**LINE-1 retrotransposable element ORF1 protein (Lire1), Mus musculus [P11260]**

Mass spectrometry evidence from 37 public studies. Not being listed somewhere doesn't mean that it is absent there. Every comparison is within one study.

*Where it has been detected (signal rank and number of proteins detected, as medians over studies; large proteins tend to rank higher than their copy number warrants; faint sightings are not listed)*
embryonic stem cells; no. 1100 of 5000 (22 studies, middle half 800 to 1600)
gastruloids; no. 1500 of 5000 (1 study)
CGR8 cells; no. 1700 of 6000 (1 study)
pluripotent stem cells; no. 1900 of 7000 (1 study)
brown adipose tissue; no. 2600 of 5400 (2 studies, 1400 to 3800)
testis; no. 4300 of 7900 (2 studies, 2300 to 6300)

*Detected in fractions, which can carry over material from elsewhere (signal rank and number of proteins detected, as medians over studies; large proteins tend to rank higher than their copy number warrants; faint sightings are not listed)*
embryonic stem cells, ribosome-associated proteins; no. 110 of 730 (1 study)
embryonic stem cells, ribosome pellet; no. 130 of 730 (1 study)
embryonic stem cells, acid-extracted histones; no. 210 of 1200 (1 study)
embryonic stem cells, nucleus; no. 430 of 3100 (1 study)
pluripotent stem cells, chromatin; no. 660 of 5600 (1 study)
embryonic stem cells, chromatin; no. 520 of 2900 (3 studies, 500 to 750)
embryonic stem cells, mitotic chromosomes; no. 640 of 3100 (1 study)

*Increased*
mouse embryonic stem cells (E14TG2a) differentiated towards epiblast-like cells; 6 h of epiblast-like cell induction vs untreated: 2.6× (n=4)
mouse embryonic stem cells (E14TG2a) differentiated towards epiblast-like cells; 24 h of epiblast-like cell induction vs untreated: 1.9× (n=4)
mouse E14Tg2a embryonic stem cells; serum/LIF steady state vs 2iL ground state: 4.7× (n=3)
mouse E14Tg2a embryonic stem cells; epiblast-like stem cells (72 h) vs 2iL ground state: 2.2× (n=3)
mouse E14Tg2a embryonic stem cells; 2iL to serum/LIF for 1 day vs 2iL: 4.5× (n=3)
mouse E14Tg2a embryonic stem cells; 2iL to serum/LIF for 3 days vs 2iL: 3.5× (n=3); this study has 2 more such comparisons
mouse CCE embryonic stem cells; Lsd1 knockout vs wild type: 1.8× (n=4)
ribosome-associated proteins enriched by RAPIDASH from mouse E14 embryonic stem cells vs ribosome-containing sucrose cushion pellet from mouse E14 embryonic stem cells; RAPIDASH eluate vs sucrose cushion pellet: 1.3× (n=3)
neural stem cells differentiated in culture from mouse E14 embryonic stem cells; Mettl9 knockout vs wild type: quantified only in Mettl9 KO (n=3)
testes of adult mice; Mov10l1 conditional knockout vs littermate control: 7.4× (n=5)

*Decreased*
interscapular brown adipose tissue of mice; high-fat diet vs normal chow diet: 2.5× (n=4)
mouse embryonic stem cells (E14TG2a) differentiated towards epiblast-like cells; 72 h of epiblast-like cell induction vs untreated: 3.5× (n=4)
chromatin purified by SPACE from 46C mouse embryonic stem cells; 2i + LIF medium vs serum + LIF medium: 6.2× (n=2)
mouse E14 embryonic stem cells; mTOR inhibitor (48 h) vs untreated: 1.7× (n=3)
mouse CCE embryonic stem cells; wild-type LSD1 rescue vs Lsd1 knockout: 1.9× (n=4)
mouse embryonic stem cell-derived gastruloids; 72 h vs 0 h: quantified only in 0 h (n=3)
mouse embryonic stem cell-derived gastruloids; 120 h vs 0 h: quantified only in 0 h (n=3)

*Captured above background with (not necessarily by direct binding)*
anti-FLAG pull-downs from Eif4a2-knockout mouse embryonic stem cells; FLAG-Eif4a2 isoform 1 pull-down vs empty FLAG vector: 59× (n=3)
anti-FLAG immunoprecipitates from mouse embryonic stem cells; tagged Ago2 pull-down vs untagged control: quantified only in Ago2 bait (n=3)

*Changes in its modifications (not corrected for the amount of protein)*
S141 phosphorylation (P11260): mouse embryonic stem cells (E14TG2a) differentiated towards epiblast-like cells; 72 h of epiblast-like cell induction vs untreated: quantified only in 0 min (n=4)
S19 phosphorylation (P11260): mouse embryonic stem cells (E14TG2a) differentiated towards epiblast-like cells; 6 h of epiblast-like cell induction vs untreated: 6.2× higher (n=4)
S20 phosphorylation (P11260): mouse embryonic stem cells (E14TG2a) differentiated towards epiblast-like cells; 72 h of epiblast-like cell induction vs untreated: 4.1× higher (n=4)
S276 phosphorylation (P11260): mouse embryonic stem cells grown in SILAC medium; etoposide (0.5 µM, 4 h) vs untreated: 1.6× lower (n=2)
S29 phosphorylation (P11260): mouse embryonic stem cells (E14TG2a) differentiated towards epiblast-like cells; 72 h of epiblast-like cell induction vs untreated: 4.2× lower (n=4)
S29 phosphorylation (P11260): Erk1-knockout, Erk2-null mouse embryonic stem cells expressing analogue-sensitive Erk2 Q103A and inducible cRAF-ErT2; 4OHT induction of cRAF-ErT2 (2 h) vs non-induced, both with DMSO: 1.5× higher (n=3)